## Arabidopsis thaliana TOL6 – TOM1-like protein 6 [O80910]

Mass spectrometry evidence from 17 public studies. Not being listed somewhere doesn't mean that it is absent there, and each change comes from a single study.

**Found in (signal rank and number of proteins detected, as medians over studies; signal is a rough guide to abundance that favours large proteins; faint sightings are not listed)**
• root: no. 2000 of 6600 (5 studies, 1200 to 3100)
• cultured cells: no. 2200 of 3500 (1 study)
• whole plant: no. 3800 of 8500 (2 studies, 3400 to 4200)
• seedling: no. 3500 of 5400 (5 studies, 1700 to 3700)
• seed: no. 4400 of 7800 (1 study)

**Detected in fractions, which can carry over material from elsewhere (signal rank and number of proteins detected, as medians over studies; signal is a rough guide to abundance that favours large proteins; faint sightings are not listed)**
• cultured cells, clathrin-coated vesicles: no. 53 of 3400 (1 study)

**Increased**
• seeds of Arabidopsis thaliana accession Cvi-0 vs seeds of Arabidopsis thaliana accession Col-0; Cvi-0 vs Col-0, imbibed seeds, monosomal fraction: 3.4-fold (n=3)
• seeds of Arabidopsis thaliana accession Cvi-0 vs seeds of Arabidopsis thaliana accession Col-0; Cvi-0 vs Col-0, imbibed seeds, polysomal fraction: 4.1-fold (n=3)
• whole seedlings of Arabidopsis thaliana Col-0 grown 3 days in the dark; 24 h white light vs 0 h (etiolated): 1.6-fold (n=3)
• whole seedlings of Arabidopsis thaliana Col-0 grown 3 days in the dark; 72 h white light vs 0 h (etiolated): 2.4-fold (n=3)
• Arabidopsis thaliana plants; carbon starvation vs control with carbon, in atg5 knockout: 2.4-fold (n=4)
• Arabidopsis thaliana plants; carbon starvation vs control with carbon, in atg7 knockout: 1.9-fold (n=4)
• Arabidopsis thaliana plants; carbon starvation vs control with carbon, in atg8 nine-gene mutant: 2-fold (n=4)

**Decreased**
• seeds of Arabidopsis thaliana accession Col-0; imbibed (48 h) vs freshly harvested seeds, polysomal fraction: 4.9-fold (n=3)

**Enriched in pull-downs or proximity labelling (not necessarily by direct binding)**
• pull-downs from leaves of four-week-old Arabidopsis thaliana plants 24 h after inoculation with Pseudomonas syringae pv. maculicola ES4326; M1-linked tetraubiquitin pull-down vs monoubiquitin: quantified only in M1 chains (n=3)
• streptavidin pull-downs from roots of Arabidopsis thaliana seedlings fed biotin; CASP1-TurboID vs cytosolic TurboID: quantified only in CASP1-TurboID (n=3)
• streptavidin pull-downs from roots of Arabidopsis thaliana seedlings fed biotin; CASP1-TurboID vs plasma membrane TurboID (SYP122): quantified only in CASP1-TurboID (n=3)

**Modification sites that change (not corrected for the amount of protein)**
• S147 phosphorylation (O80910): Arabidopsis thaliana suspension cell cultures; phosphite vs phosphate-starved: 4.2-fold lower (n=3)
• S151 phosphorylation (O80910): Arabidopsis thaliana suspension cell cultures; phosphite vs phosphate-starved: 3.7-fold lower (n=3)
• S596 phosphorylation (O80910): Arabidopsis thaliana suspension cell cultures; phosphite vs phosphate-starved: 4.8-fold higher (n=3)